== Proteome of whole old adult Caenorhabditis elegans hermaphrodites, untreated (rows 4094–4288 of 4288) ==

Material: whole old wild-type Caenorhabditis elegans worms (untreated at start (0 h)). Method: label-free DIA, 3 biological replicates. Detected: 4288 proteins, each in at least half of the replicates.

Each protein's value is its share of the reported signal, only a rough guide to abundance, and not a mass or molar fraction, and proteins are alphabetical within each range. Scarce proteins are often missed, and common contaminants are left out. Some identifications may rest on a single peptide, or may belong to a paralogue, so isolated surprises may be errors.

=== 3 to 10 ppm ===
- Amino acid transporter (aat-9)
- ABC transporter domain-containing protein (abt-4)
- PDZ domain-containing protein (afd-1)
- Arginyl-tRNA--protein transferase 1 (ate-1)
- Zf-tcix domain-containing protein (B0261.7)
- BTB domain-containing protein (btbd-10)
- Putative hydroxypyruvate isomerase (C05D11.5)
- Major facilitator superfamily (MFS) profile domain-containing protein (C06H5.6)
- Probable U3 small nucleolar RNA-associated protein 11 (C16C10.2)
- Ubiquinol-cytochrome c chaperone domain-containing protein (C35D10.5)
- Peptidase M20 dimerisation domain-containing protein (C44E12.1)
- Uncharacterized tRNA-dihydrouridine synthase-like protein C45G9.2 (C45G9.2)
- Mitochondrial import inner membrane translocase subunit tim-22 (C47G2.3)
- Telo_bind domain-containing protein (C49A9.2)
- COMM domain-containing protein (C50F4.4)
- DeHydrogenases, Short chain (C55A6.7)
- Protein CASC3 (casc-3)
- DUF4200 domain-containing protein (CELE_F02H6.2)
- CRIB domain-containing protein (CELE_F09F7.5)
- Spindle and kinetochore-associated protein 2 (CELE_F35H10.6)
- DET1- and DDB1-associated protein 1 (CELE_F48C1.5)
- Peptidase_M10 domain-containing protein (CELE_F52H2.5)
- Protein SZT2 (CELE_F54B3.1)
- Protein phosphatase 1 regulatory subunit 14B (CELE_F55C10.5)
- Delta(3,5)-Delta(2,4)-dienoyl-CoA isomerase, mitochondrial (CELE_F58A6.1)
- C2H2-type domain-containing protein (CELE_K09H9.7)
- Lipase_GDSL domain-containing protein (CELE_R07B7.8)
- Methyltransferase domain-containing protein (CELE_R08F11.4)
- T20D4.11-like domain-containing protein (CELE_T20D4.10)
- Phosphoenolpyruvate synthase (CELE_T21C9.6)
- Domain of unknown function DB domain-containing protein (CELE_T23F11.6)
- tRNA (adenine(58)-N(1))-methyltransferase catalytic subunit TRMT61A (CELE_W02A11.1)
- Receptor expression-enhancing protein (CELE_Y110A2AR.1)
- Transmembrane protein (CELE_Y37H2A.14)
- Ribosomal RNA-processing protein 12-like conserved domain-containing protein (CELE_Y46E12BL.2)
- Prion-like-(Q/N-rich)-domain-bearing protein (CELE_Y49E10.29)
- PKD_channel domain-containing protein (CELE_Y54G11A.1)
- RNA helicase (CELE_Y54G11A.3)
- SOSS complex subunit A homolog (CELE_Y56A3A.31)
- Tim44-like domain-containing protein (CELE_Y62E10A.20)
- Transmembrane protein (CELE_Y71F9B.1)
- Transmembrane protein 50A (CELE_Y74C10AL.2)
- Chromatin assembly factor 1 subunit A dimerization domain-containing protein (chaf-1)
- Choline kinase A2 (cka-2)
- Nematode cuticle collagen N-terminal domain-containing protein (col-103)
- All trans-polyprenyl-diphosphate synthase PDSS1 (coq-1)
- CYtochrome P450 family (cyp-33c9)
- CYtochrome P450 family (cyp-35b1)
- DAZ protein 1 (daz-1)
- Downstream Neighbor of SoN homolog (dnsn-1)
- 2-(3-amino-3-carboxypropyl)histidine synthase subunit 1 (dph-1)
- Homeobox protein dve-1 (dve-1)
- ER membrane protein complex subunit 3 (emc-3)
- Exoribonuclease phosphorolytic domain-containing protein (exos-4.2)
- Protein AAR2 homolog (F10B5.2)
- Uncharacterized protein F42H10.2 (F42H10.2)
- F-box domain-containing protein (fbxa-65)
- peptidylprolyl isomerase (fkb-4)
- Protein flightless-1 homolog (fli-1)
- Guanine nucleotide-binding protein alpha-16 subunit (gpa-16)
- Glutathione peroxidase (gpx-7)
- RRM domain-containing protein (grld-1)
- Mediator of RNA polymerase II transcription subunit 21 (gvd-1)
- Protein HIRA (hira-1)
- Heat shock protein 70 (hsp-70)
- MICOS complex subunit MIC60-2 (immt-2)
- Innexin (inx-22)
- E3 ubiquitin-protein ligase kcmf-1 (kcmf-1)
- ARID domain-containing protein (let-526)
- Protein lin-52 (lin-52)
- Protein lin-61 (lin-61)
- Lysosome-associated membrane glycoprotein 5 (lmp-2)
- ACB domain-containing protein (maa-1)
- alpha-1,2-Mannosidase (mans-3)
- Mitochondrial Rho GTPase 1 (miro-1)
- MOB kinase activator-like 3 (mob-3)
- Molybdopterin synthase sulfur carrier subunit (moc-6)
- Phosphatidylinositol-3,5-bisphosphate 3-phosphatase MTMR6 (mtm-6)
- Phosphoglycolate phosphatase (nanp-1)
- Protein pad-1 (pad-1)
- Peptidase S28 (pcp-2)
- Epimerase domain-containing protein (perm-1)
- ER membrane protein complex subunit 4 (perm-3)
- Transcription factor CBF/NF-Y/archaeal histone domain-containing protein (pole-4)
- Serine/threonine-protein phosphatase 6 catalytic subunit (pph-6)
- Peroxisomal biogenesis factor 11 (prx-11)
- Peroxisomal biogenesis factor 3 (prx-3)
- Uncharacterized protein R166.3 (R166.3)
- Ras-related protein Rab-33 (rab-33)
- DNA repair protein RAD51 homolog (rad-51)
- Retinoblastoma-binding protein homolog 5 (rbbp-5)
- Rab3 GTPase-activating protein catalytic subunit (rbg-1)
- Minor tail protein (rexd-1)
- RICTOR_N domain-containing protein (rict-1)
- CID domain-containing protein (rif-1.1)
- Receptor-mediated endocytosis protein 6 (rme-6)
- BUB1 N-terminal domain-containing protein (san-1)
- Sister chromatid cohesion protein 1 (scc-1)
- Replication stress response regulator SDE2 (sde-2)
- Exocyst complex component 1 (sec-3)
- Exocyst complex component 2 (sec-5)
- Protein simr-1 (simr-1)
- Spindle and Kinetochore-Associated protein homolog (ska-3)
- Solute carrier family 25 member 46 (slc-25a46)
- Gem-associated protein 2 (smi-1)
- Saposin B-type domain-containing protein (spp-9)
- UDP-glucuronate decarboxylase (sqv-1)
- Putative syntaxin-5 (syx-5)
- Uncharacterized protein T20B12.3 (T20B12.3)
- Protein LTV1 homolog (T23D8.3)
- Transmembrane BAX inhibitor motif-containing protein 4 (tag-120)
- Poly [ADP-ribose] polymerase tankyrase (tank-1)
- Tyrosine aminotransferase (tatn-1)
- Survival of motor neuron-related-splicing factor 30 (tdrd-3)
- Probable mitochondrial import inner membrane translocase subunit tim-17B.1 (timm-17B.1)
- Transmembrane protein 208 (tmem-208)
- Probable glutathione reductase 2 (trxr-2)
- Transcellular chaperone signaling (X)cross tissue (txt-6)
- Sentrin-specific protease (ulp-1)
- Nuclear migration and anchoring protein unc-84 (unc-84)
- Vacuolar protein sorting-associated protein 18 homolog (vps-18)
- Vacuolar protein sorting-associated protein 45 (vps-45)
- Serine/threonine-protein kinase VRK1 (vrk-1)
- CRIB domain-containing protein (wsp-1)
- Phytanoyl-CoA dioxygenase domain-containing protein 1 homolog (Y105C5B.9)
- Ribosome biogenesis protein NOP53 (Y39B6A.33)
- Protein SHQ1 homolog (Y48A5A.1)
- Zinc finger protein 593 homolog (znf-593)

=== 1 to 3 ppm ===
- Beclin homolog (bec-1)
- Uncharacterized protein C03F11.3 (C03F11.3)
- SRF-dependent transcription regulation-associated protein (C03H5.3)
- Protein TIC (C04G6.4)
- ATP-dependent RNA helicase SUV3 homolog, mitochondrial (C08F8.2)
- Uncharacterized protein C48B4.10 (C48B4.10)
- Protein cab-1 (cab-1)
- Protein CASP (ceh-44)
- Centromere/kinetochore protein zw10 homolog (CELE_D2030.11)
- NAD-dependent epimerase/dehydratase domain-containing protein (CELE_F13D11.4)
- GPI inositol-deacylase (CELE_F17H10.1)
- DeHydrogenases, Short chain (CELE_F20G2.1)
- Divalent-cation tolerance protein CutA (CELE_F35G12.7)
- CBFD_NFYB_HMF domain-containing protein (CELE_F42A9.8)
- MOSC domain-containing protein (CELE_F53E10.1)
- Phosphoinositide phospholipase C (CELE_R06B9.5)
- Protein SPT2 homolog (CELE_T05A12.3)
- Major facilitator superfamily (MFS) profile domain-containing protein (CELE_Y39E4B.5)
- Lipase_GDSL domain-containing protein (CELE_Y40B10A.9)
- Cytochrome-b5 reductase (CELE_Y52B11A.3)
- maleylacetoacetate isomerase (CELE_Y53G8B.1)
- Bms1-type G domain-containing protein (CELE_Y61A9LA.10)
- Tumor protein p53-inducible protein 11 (CELE_Y9C12A.1)
- Uncharacterized protein (CELE_ZC449.8)
- BOS complex subunit TMEM147 (CELE_ZK418.5)
- VWFA domain-containing protein (clec-61)
- Acetylcholine receptor-like protein cup-4 (cup-4)
- Cytochrome P450 (cyp-25a1)
- ATP-dependent rRNA helicase SPB4-like C-terminal extension domain-containing protein (ddx-10)
- SH3 domain-containing GRB2-like protein (dnbp-1)
- Protein ECT2 (ect-2)
- Eukaryotic elongation factor 2 kinase (efk-1)
- Egalitarian protein homolog (egal-1)
- BRO1 domain-containing protein (ego-2)
- Mannosyl-glycoprotein endo-beta-N-acetylglucosaminidase (eng-1)
- SURF6 homolog gldi-11 (gldi-11)
- Putative polypeptide N-acetylgalactosaminyltransferase 10 (gly-10)
- G-protein regulator 2 (gpr-2/gpr-1)
- glutathione transferase (gst-29)
- glutathione transferase (gst-41)
- Phosphotransferase (hxk-1)
- Modifier of cell death (mcd-1)
- Mediator of RNA polymerase II transcription subunit 20 (mdt-20)
- MRG domain-containing protein (nhj-1)
- Pry-1 Interacting and CABIN1 Domain containing (picd-1)
- Protein SDA1 homolog (pro-3)
- Peroxidasin homolog pxn-1 (pxn-1)
- DNA repair protein rad-50 (rad-50)
- UDENN domain-containing protein (rme-4)
- WD_REPEATS_REGION domain-containing protein (snrp-40.2)
- HEAT repeat-containing protein 5B (soap-1)
- STE20-related kinase adapter protein strd-1 (strd-1)
- Regulator of microtubule dynamics protein 1 (sup-35)
- Transcription initiation factor TFIID subunit 13 (taf-13)
- Putative UDP-glucuronosyltransferase ugt-50 (ugt-50)
- Kinesin-like protein unc-104 (unc-104)
- valine--tRNA ligase (vars-1)
- Phosphatidylinositol 3-kinase catalytic subunit type 3 (vps-34)
- Y37E11AM.3
- ATP synthase subunit C lysine N-methyltransferase (Y39A1A.21)
- Zinc transporter ZIP9 (zipt-9)

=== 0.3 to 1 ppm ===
- TPR-like protein (CELE_Y41D4B.4)
- Armadillo repeat-containing protein 4 (CELE_Y57A10A.27)
- Protein dct-6 (dct-6)
- Meiotic spindle formation protein 2 (mei-2)
- RNA cytidine acetyltransferase (nath-10)
- Skp1-related protein (skr-18)